Arabidopsis thaliana Transcription factor Pur-alpha 1 (PURA1)

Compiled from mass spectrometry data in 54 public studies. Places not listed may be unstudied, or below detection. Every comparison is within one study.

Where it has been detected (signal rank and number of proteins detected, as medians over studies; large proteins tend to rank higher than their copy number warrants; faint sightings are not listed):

root | rank 1200 of 5700 (6 studies, 660 to 2600)
leaf epidermis | rank 1000 of 3700 (1 study)
leaf trichomes | rank 520 of 940 (1 study)
leaf epidermis (Arabidopsis thaliana with Fusarium graminearum) | rank 1000 of 3600 (1 study)
seed | rank 1700 of 7800 (1 study)
shoot | rank 1600 of 4400 (5 studies, 600 to 2100)
rosette | rank 1500 of 3800 (3 studies, 1400 to 1700)
leaf | rank 1300 of 2800 (11 studies, middle half 1000 to 1600)
whole plant | rank 1800 of 4600 (5 studies, 1200 to 4400)
seedling | rank 1700 of 4300 (17 studies, middle half 1100 to 1800)
dry seed | rank 1500 of 2800 (1 study)
seedling (Arabidopsis thaliana with Actinacidiphila bryophytorum) | rank 1500 of 2400 (1 study)
seedling (Arabidopsis thaliana with Actinacidiphila cocklensis) | rank 1500 of 2400 (1 study)

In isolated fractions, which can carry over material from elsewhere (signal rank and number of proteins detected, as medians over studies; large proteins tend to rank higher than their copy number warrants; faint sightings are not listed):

seed, polysomes | rank 960 of 5300 (1 study)
leaf, cell wall | rank 680 of 2300 (1 study)
chloroplasts | rank 920 of 3700 (1 study)
seed, monosomes | rank 1600 of 6300 (1 study)

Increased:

amiNAA10 knockdown vs wild type, in leaves of Arabidopsis thaliana: 1.6x (n=3)
Cvi-0 vs Col-0, imbibed seeds, polysomal fraction, in seeds of Arabidopsis thaliana accession Cvi-0 vs seeds of Arabidopsis thaliana accession Col-0: 2x (n=3)
96 h white light vs 0 h (etiolated), in whole seedlings of Arabidopsis thaliana Col-0 grown 3 days in the dark: 1.6x (n=3)
150 mM NaCl for 2 days vs untreated, in Col-0, in seedlings of Arabidopsis thaliana Col-0: 2.8x (n=3)
var1-1 mutant vs wild type, under cold stress at 12 °C, in whole Arabidopsis thaliana plants: 2x (n=3)

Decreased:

imbibed (48 h) vs freshly harvested seeds, polysomal fraction, in seeds of Arabidopsis thaliana accession Col-0: 3.2x (n=3)

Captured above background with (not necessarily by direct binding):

UV crosslinked vs non-crosslinked oligo(dT) capture, in oligo(dT) RNA interactome capture pull-downs from leaves of mature Arabidopsis thaliana Col-0 plants: quantified only in UV crosslinked (n=4)
GFP-FREE1 pull-down vs GFP alone, in anti-GFP pull-downs from Arabidopsis thaliana seedlings: quantified only in GFP-FREE1 (n=3)
AtGRP7 RNA bait pull-down vs empty beads, in AtGRP7 RNA-bait pull-downs from nuclear protein extract of Arabidopsis thaliana seedlings vs empty-bead pull-downs from nuclear protein extract of Arabidopsis thaliana seedlings: quantified only in AtGRP7 RNA bait (n=4)
SWP73A-YFP pull-down vs YFP-only control, in anti-GFP pull-downs from three-week-old Arabidopsis thaliana plants: 3.9x (n=6)
SWP73B-YFP pull-down vs YFP-only control, in anti-GFP pull-downs from three-week-old Arabidopsis thaliana plants: 3.2x (n=6)
pri-miR159a stem-loop RNA pull-down vs empty beads, in streptavidin bead pull-downs of nucleoplasmic extracts from aerial parts of 14-day-old Arabidopsis thaliana Col-0 plants: quantified only in MIR159a stem-loop (n=4)

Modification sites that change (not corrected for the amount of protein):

K220 ubiquitination (K-ε-GG) (Q9SKZ1): dexamethasone (10 µM, 6 h, VND7 induction) vs mock, in VND7-VP16-GR line, in 10-day-old Arabidopsis thaliana seedlings: 2x lower (n=4)